Title: Bos taurus LRPPRC Leucine rich pentatricopeptide repeat containing

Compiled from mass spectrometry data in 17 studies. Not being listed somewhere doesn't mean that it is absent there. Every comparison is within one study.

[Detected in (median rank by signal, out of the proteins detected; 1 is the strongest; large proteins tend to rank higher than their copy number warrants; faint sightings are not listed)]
MDBK cells  #65 of 3100 (1 study)
MDBK cells (Bos taurus with Caprine alphaherpesvirus 1)  #65 of 3100 (1 study)
rumen epithelium  #88 of 3000 (1 study)
kidney  #140 of 5200 (1 study)
blastocyst  #120 of 2200 (2 studies, 59 to 180)
arcuate nucleus  #180 of 4300 (1 study)
granulosa cells  #410 of 4100 (1 study)
testis  #490 of 4400 (1 study)
myoblasts  #680 of 4800 (1 study)
corpus luteum  #450 of 1700 (1 study)
cumulus cells  #560 of 2100 (1 study)
peripheral blood lymphocytes  #560 of 1900 (1 study)
anterior pituitary  #920 of 3800 (1 study)
endometrial epithelial cells  #890 of 1700 (1 study)
submandibular gland  #2100 of 3100 (1 study)

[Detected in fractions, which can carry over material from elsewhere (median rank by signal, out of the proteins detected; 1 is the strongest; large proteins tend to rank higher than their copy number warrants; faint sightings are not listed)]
heart, mitochondria  #240 of 3500 (1 study)

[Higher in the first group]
pools of 4 in vivo-developed embryos from Holstein donor cows | blastocyst vs 8-12 cell stage | 40x (n=4)
peripheral blood lymphocytes of cows whose calves had bovine neonatal pancytopenia (immune deviant phenotype) | pokeweed mitogen (48 h) vs unstimulated, in BNP immune deviant cows | 2.7x (n=2)

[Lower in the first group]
corpus luteum of German Fleckvieh dairy cows | estrous cycle day 8-12 vs day 5-7 | 1.5x (n=8)
primary bovine myoblast lines derived from skeletal muscle and expanded in culture | conventional differentiation medium vs undifferentiated myoblasts in myoblast medium | 1.4x (n=2)